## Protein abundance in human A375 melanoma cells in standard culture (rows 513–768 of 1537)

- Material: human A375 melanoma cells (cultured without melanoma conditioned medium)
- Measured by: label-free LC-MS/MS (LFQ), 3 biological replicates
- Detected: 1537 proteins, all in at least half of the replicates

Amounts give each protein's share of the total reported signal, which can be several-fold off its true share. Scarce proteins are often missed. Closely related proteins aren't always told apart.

513. GBE1 1,4-alpha-glucan-branching enzyme  0.03%
514. NIBAN2 Protein Niban 2  0.03%
515. APEX1 DNA repair nuclease/redox regulator APEX1  0.03%
516. FEN1 Flap endonuclease 1  0.03%
517. PXN Paxillin  0.03%
518. VPS35 Vacuolar protein sorting-associated protein 35  0.03%
519. SCP2 Sterol carrier protein 2  0.03%
520. UBE2I SUMO-conjugating enzyme UBC9  0.03%
521. SERPINB6 Serpin B6  0.03%
522. CAST Calpastatin  0.029%
523. EIF3L Eukaryotic translation initiation factor 3 subunit L  0.029%
524. UBE2M NEDD8-conjugating enzyme Ubc12  0.029%
525. PGLS 6-phosphogluconolactonase  0.029%
526. USO1 General vesicular transport factor p115  0.029%
527. PSMD7 26S proteasome non-ATPase regulatory subunit 7  0.029%
528. DCTN2 Dynactin subunit 2  0.029%
529. MARS1 Methionine--tRNA ligase, cytoplasmic  0.029%
530. UBE2L3/UBE2L5 Ubiquitin-conjugating enzyme E2 L3  0.029%
531. UBAP2L Ubiquitin-associated protein 2-like  0.029%
532. NAA15 N-alpha-acetyltransferase 15, NatA auxiliary subunit  0.029%
533. APRT Adenine phosphoribosyltransferase  0.029%
534. FARSB Phenylalanine--tRNA ligase beta subunit  0.028%
535. EEA1 Early endosome antigen 1  0.028%
536. PSMC3 26S proteasome regulatory subunit 6A  0.028%
537. UAP1 UDP-N-acetylhexosamine pyrophosphorylase  0.028%
538. AKR1A1 Aldo-keto reductase family 1 member A1  0.028%
539. RPLP1 Large ribosomal subunit protein P1  0.028%
540. PSMD3 26S proteasome non-ATPase regulatory subunit 3  0.028%
541. SEC23B Protein transport protein Sec23B  0.028%
542. DCTN1 Dynactin subunit 1  0.028%
543. NPEPPS Puromycin-sensitive aminopeptidase  0.028%
544. RO60 RNA-binding protein RO60  0.028%
545. PGM2 Phosphopentomutase  0.028%
546. SNX5 Sorting nexin-5  0.027%
547. PRPS1 Ribose-phosphate pyrophosphokinase 1  0.027%
548. SNRPA U1 small nuclear ribonucleoprotein A  0.027%
549. CAT Catalase  0.027%
550. INPP5F Phosphatidylinositide phosphatase SAC2  0.027%
551. SUGT1 Protein SGT1 homolog  0.027%
552. PSME3 Proteasome activator complex subunit 3  0.027%
553. PSMD2 26S proteasome non-ATPase regulatory subunit 2  0.027%
554. AP2B1 AP-2 complex subunit beta  0.027%
555. EIF3J Eukaryotic translation initiation factor 3 subunit J  0.027%
556. HNRNPL Heterogeneous nuclear ribonucleoprotein L  0.027%
557. MARCKSL1 MARCKS-related protein  0.027%
558. HNRNPUL1 Heterogeneous nuclear ribonucleoprotein U-like protein 1  0.027%
559. EHD1 EH domain-containing protein 1  0.027%
560. TNPO1 Transportin-1  0.027%
561. ARF4 ADP-ribosylation factor 4  0.027%
562. DDX46 Probable ATP-dependent RNA helicase DDX46  0.027%
563. ARHGEF1 Rho guanine nucleotide exchange factor 1  0.027%
564. PDCD5 Programmed cell death protein 5  0.027%
565. EIF3H Eukaryotic translation initiation factor 3 subunit H  0.026%
566. CPNE3 Copine-3  0.026%
567. ERP29 Endoplasmic reticulum resident protein 29  0.026%
568. ABCF1 ATP-binding cassette sub-family F member 1  0.026%
569. CARS1 Cysteine--tRNA ligase, cytoplasmic  0.026%
570. ERO1A ERO1-like protein alpha  0.026%
571. UPF1 Regulator of nonsense transcripts 1  0.026%
572. SNRPG/SNRPGP15 Small nuclear ribonucleoprotein G  0.026%
573. CAPRIN1 Caprin-1  0.026%
574. NHLRC2 NHL repeat-containing protein 2  0.026%
575. NSUN2 RNA cytosine C(5)-methyltransferase NSUN2  0.026%
576. BPNT1 3'(2'),5'-bisphosphate nucleotidase 1  0.025%
577. MCTS1 Malignant T-cell-amplified sequence 1  0.025%
578. CPSF6 Cleavage and polyadenylation specificity factor subunit 6  0.025%
579. RPA1 Replication protein A 70 kDa DNA-binding subunit  0.025%
580. NAA10 N-alpha-acetyltransferase 10  0.025%
581. MCM6 DNA replication licensing factor MCM6  0.025%
582. PTPA Serine/threonine-protein phosphatase 2A activator  0.025%
583. RPS15 Small ribosomal subunit protein uS19  0.025%
584. TUBA1C Tubulin alpha-1C chain  0.025%
585. SRSF6 Serine/arginine-rich splicing factor 6  0.025%
586. PFDN5 Prefoldin subunit 5  0.025%
587. DBN1 Drebrin  0.024%
588. PDLIM4 PDZ and LIM domain protein 4  0.024%
589. PSMD1 26S proteasome non-ATPase regulatory subunit 1  0.024%
590. TOMM34 Mitochondrial import receptor subunit TOM34  0.024%
591. UBA6 Ubiquitin-like modifier-activating enzyme 6  0.024%
592. GFPT1 Glutamine--fructose-6-phosphate aminotransferase [isomerizing] 1  0.024%
593. H4C1 Histone H4  0.024%
594. ABHD14B Putative protein-lysine deacylase ABHD14B  0.024%
595. DBNL Drebrin-like protein  0.024%
596. SNRPF Small nuclear ribonucleoprotein F  0.024%
597. MAT2B Methionine adenosyltransferase 2 subunit beta  0.024%
598. RPL38 Large ribosomal subunit protein eL38  0.024%
599. ALDOC Fructose-bisphosphate aldolase C  0.024%
600. DIS3 Exosome complex exonuclease RRP44  0.024%
601. LRRFIP1 Leucine-rich repeat flightless-interacting protein 1  0.024%
602. CAPNS1 Calpain small subunit 1  0.024%
603. DDX6 Probable ATP-dependent RNA helicase DDX6  0.024%
604. PSMA2 Proteasome subunit alpha type-2  0.023%
605. SEC23A Protein transport protein Sec23A  0.023%
606. RAB14 Ras-related protein Rab-14  0.023%
607. RAB7A Ras-related protein Rab-7a  0.023%
608. ACTR1A Alpha-centractin  0.023%
609. ADSS2 Adenylosuccinate synthetase isozyme 2  0.023%
610. SPATS2L SPATS2-like protein  0.023%
611. HNRNPAB Heterogeneous nuclear ribonucleoprotein A/B  0.023%
612. NUDT21 Cleavage and polyadenylation specificity factor subunit 5  0.023%
613. DIAPH1 Protein diaphanous homolog 1  0.023%
614. PUF60 Poly(U)-binding-splicing factor PUF60  0.023%
615. SNX1 Sorting nexin-1  0.023%
616. U2AF2 Splicing factor U2AF 65 kDa subunit  0.023%
617. NAMPT Nicotinamide phosphoribosyltransferase  0.022%
618. NDRG1 Protein NDRG1  0.022%
619. TUBB8 Tubulin beta-8 chain  0.022%
620. SMS Spermine synthase  0.022%
621. MAPK1 Mitogen-activated protein kinase 1  0.022%
622. SARS1 Serine--tRNA ligase, cytoplasmic  0.022%
623. PSMB4 Proteasome subunit beta type-4  0.022%
624. PFDN6 Prefoldin subunit 6  0.022%
625. NAA50 N-alpha-acetyltransferase 50  0.022%
626. MYG1 MYG1 exonuclease  0.022%
627. GRB2 Growth factor receptor-bound protein 2  0.022%
628. S100A1 Protein S100-A1  0.022%
629. PITPNB Phosphatidylinositol transfer protein beta isoform  0.021%
630. RPS29 Small ribosomal subunit protein uS14  0.021%
631. GNPDA1 Glucosamine-6-phosphate deaminase 1  0.021%
632. PFKL ATP-dependent 6-phosphofructokinase, liver type  0.021%
633. TNC Tenascin  0.021%
634. IGF2BP2 Insulin-like growth factor 2 mRNA-binding protein 2  0.021%
635. ARPC3 Actin-related protein 2/3 complex subunit 3  0.021%
636. UBXN1 UBX domain-containing protein 1  0.021%
637. PSMC4 26S proteasome regulatory subunit 6B  0.021%
638. EIF3G Eukaryotic translation initiation factor 3 subunit G  0.021%
639. GBP1 Guanylate-binding protein 1  0.02%
640. PEA15 Astrocytic phosphoprotein PEA-15  0.02%
641. BLMH Bleomycin hydrolase  0.02%
642. NIT2 Omega-amidase NIT2  0.02%
643. EIF3F Eukaryotic translation initiation factor 3 subunit F  0.02%
644. YBX3 Y-box-binding protein 3  0.02%
645. RAB11B/RAB11A Ras-related protein Rab-11B  0.02%
646. VGF Neurosecretory protein VGF  0.02%
647. YWHAH 14-3-3 protein eta  0.02%
648. TBCB Tubulin-folding cofactor B  0.02%
649. ELOB Elongin-B  0.02%
650. ELOC Elongin-C  0.02%
651. HSBP1 Heat shock factor-binding protein 1  0.02%
652. ANKS1B Ankyrin repeat and sterile alpha motif domain-containing protein 1B  0.02%
653. CT45A3/CT45A1/CT45A2/… Cancer/testis antigen family 45 member A3  0.02%
654. CTBP1 C-terminal-binding protein 1  0.02%
655. PYGL Glycogen phosphorylase, liver form  0.02%
656. GGCT Gamma-glutamylcyclotransferase  0.02%
657. IMPA1 Inositol monophosphatase 1  0.019%
658. SNRPB2 U2 small nuclear ribonucleoprotein B''  0.019%
659. PTPN11 Tyrosine-protein phosphatase non-receptor type 11  0.019%
660. CDK1 Cyclin-dependent kinase 1  0.019%
661. COX17 Cytochrome c oxidase copper chaperone  0.019%
662. CBR3 Carbonyl reductase [NADPH] 3  0.019%
663. ANXA4 Annexin A4  0.019%
664. PLOD1 Procollagen-lysine,2-oxoglutarate 5-dioxygenase 1  0.019%
665. DPP3 Dipeptidyl peptidase 3  0.019%
666. USP14 Ubiquitin carboxyl-terminal hydrolase 14  0.019%
667. DDX19A/DDX19B ATP-dependent RNA helicase DDX19A  0.019%
668. MAGOH/MAGOHB Protein mago nashi homolog  0.019%
669. PMM2 Phosphomannomutase 2  0.019%
670. ADSL Adenylosuccinate lyase  0.019%
671. PREP Prolyl endopeptidase  0.019%
672. PSMD4 26S proteasome non-ATPase regulatory subunit 4  0.018%
673. SFRP1 Secreted frizzled-related protein 1  0.018%
674. SRRT Serrate RNA effector molecule homolog  0.018%
675. PAGE2/PAGE2B P antigen family member 2  0.018%
676. EIF2B1 Translation initiation factor eIF2B subunit alpha  0.018%
677. ATXN2L Ataxin-2-like protein  0.018%
678. KLC1 Kinesin light chain 1  0.018%
679. PPM1G Protein phosphatase 1G  0.018%
680. EIF2A Eukaryotic translation initiation factor 2A  0.018%
681. CYFIP1 Cytoplasmic FMR1-interacting protein 1  0.018%
682. RTRAF RNA transcription, translation and transport factor protein  0.018%
683. RAB5C Ras-related protein Rab-5C  0.018%
684. PPP2CB/PPP2CA Serine/threonine-protein phosphatase 2A catalytic subunit beta isoform  0.018%
685. NUDT5 ADP-sugar pyrophosphatase  0.018%
686. ENSA Alpha-endosulfine  0.018%
687. PSMD9 26S proteasome non-ATPase regulatory subunit 9  0.018%
688. NAE1 NEDD8-activating enzyme E1 regulatory subunit  0.018%
689. CNDP2 Cytosolic non-specific dipeptidase  0.018%
690. MYDGF Myeloid-derived growth factor  0.018%
691. RAB1B/RAB1C Ras-related protein Rab-1B  0.017%
692. ARHGAP1 Rho GTPase-activating protein 1  0.017%
693. NNMT Nicotinamide N-methyltransferase  0.017%
694. RAB6A Ras-related protein Rab-6A  0.017%
695. CAPZA2 F-actin-capping protein subunit alpha-2  0.017%
696. NUCKS1 Nuclear ubiquitous casein and cyclin-dependent kinase substrate 1  0.017%
697. ADI1 Acireductone dioxygenase  0.017%
698. FH Fumarate hydratase, mitochondrial  0.017%
699. PDCD6 Programmed cell death protein 6  0.017%
700. SHMT1 Serine hydroxymethyltransferase, cytosolic  0.017%
701. RBBP4 Histone-binding protein RBBP4  0.017%
702. TWF1 Twinfilin-1  0.017%
703. CARHSP1 Calcium-regulated heat-stable protein 1  0.017%
704. OXSR1 Serine/threonine-protein kinase OSR1  0.017%
705. PDCD4 Programmed cell death protein 4  0.017%
706. STAT1 Signal transducer and activator of transcription 1-alpha/beta  0.017%
707. VAT1 Synaptic vesicle membrane protein VAT-1 homolog  0.017%
708. ENO2 Gamma-enolase  0.017%
709. SPRY4 Protein sprouty homolog 4  0.017%
710. SLK STE20-like serine/threonine-protein kinase  0.017%
711. EIF1AX/EIF1AY Eukaryotic translation initiation factor 1A, X-chromosomal  0.017%
712. DFFA DNA fragmentation factor subunit alpha  0.017%
713. ARPC5 Actin-related protein 2/3 complex subunit 5  0.017%
714. VASP Vasodilator-stimulated phosphoprotein  0.017%
715. PSMB3 Proteasome subunit beta type-3  0.016%
716. EIF1/EIF1B Eukaryotic translation initiation factor 1  0.016%
717. CARM1 Histone-arginine methyltransferase CARM1  0.016%
718. ACAT2 Acetyl-CoA acetyltransferase, cytosolic  0.016%
719. PGM3 Phosphoacetylglucosamine mutase  0.016%
720. SEC13 Protein SEC13 homolog  0.016%
721. SH3KBP1 SH3 domain-containing kinase-binding protein 1  0.016%
722. PITPNA Phosphatidylinositol transfer protein alpha isoform  0.016%
723. SF3A1 Splicing factor 3A subunit 1  0.016%
724. DDX39A ATP-dependent RNA helicase DDX39A  0.016%
725. TFG Protein TFG  0.016%
726. SF3B3 Splicing factor 3B subunit 3  0.016%
727. TPD52 Tumor protein D52  0.016%
728. RPRD1B Regulation of nuclear pre-mRNA domain-containing protein 1B  0.016%
729. BCAP31 B-cell receptor-associated protein 31  0.016%
730. ARPC4 Actin-related protein 2/3 complex subunit 4  0.016%
731. PPME1 Protein phosphatase methylesterase 1  0.016%
732. CHCHD2/CHCHD2P9 Coiled-coil-helix-coiled-coil-helix domain-containing protein 2  0.016%
733. JPT1 Jupiter microtubule associated homolog 1  0.015%
734. PRKAR2A cAMP-dependent protein kinase type II-alpha regulatory subunit  0.015%
735. RAD23A UV excision repair protein RAD23 homolog A  0.015%
736. ANP32E Acidic leucine-rich nuclear phosphoprotein 32 family member E  0.015%
737. POFUT1 GDP-fucose protein O-fucosyltransferase 1  0.015%
738. PDLIM5 PDZ and LIM domain protein 5  0.015%
739. DNAJC7 DnaJ homolog subfamily C member 7  0.015%
740. EDF1 Endothelial differentiation-related factor 1  0.015%
741. PAPSS1 Bifunctional 3'-phosphoadenosine 5'-phosphosulfate synthase 1  0.015%
742. PSIP1 PC4 and SFRS1-interacting protein  0.015%
743. CLTB Clathrin light chain B  0.015%
744. EIF5 Eukaryotic translation initiation factor 5  0.015%
745. EMILIN1 EMILIN-1  0.015%
746. TIPRL TIP41-like protein  0.015%
747. SRP68 Signal recognition particle subunit SRP68  0.015%
748. RPA2 Replication protein A 32 kDa subunit  0.015%
749. AIP AH receptor-interacting protein  0.015%
750. UBLCP1 Ubiquitin-like domain-containing CTD phosphatase 1  0.015%
751. TMED9 Transmembrane emp24 domain-containing protein 9  0.015%
752. HAGH Hydroxyacylglutathione hydrolase, mitochondrial  0.015%
753. API5 Apoptosis inhibitor 5  0.015%
754. EWSR1 RNA-binding protein EWS  0.014%
755. SRP72 Signal recognition particle subunit SRP72  0.014%
756. ENAH Protein enabled homolog  0.014%
757. NQO1 NAD(P)H dehydrogenase [quinone] 1  0.014%
758. USP11 Ubiquitin carboxyl-terminal hydrolase 11  0.014%
759. PRKAR1A cAMP-dependent protein kinase type I-alpha regulatory subunit  0.014%
760. XPOT Exportin-T  0.014%
761. DDB1 DNA damage-binding protein 1  0.014%
762. NAXE NAD(P)H-hydrate epimerase  0.014%
763. TTLL12 Tubulin--tyrosine ligase-like protein 12  0.014%
764. ZPR1 Zinc finger protein ZPR1  0.014%
765. TKFC Triokinase/FMN cyclase  0.014%
766. DNAJA1 DnaJ homolog subfamily A member 1  0.014%
767. CSTB Cystatin-B  0.014%
768. GNE Bifunctional UDP-N-acetylglucosamine 2-epimerase/N-acetylmannosamine kinase  0.014%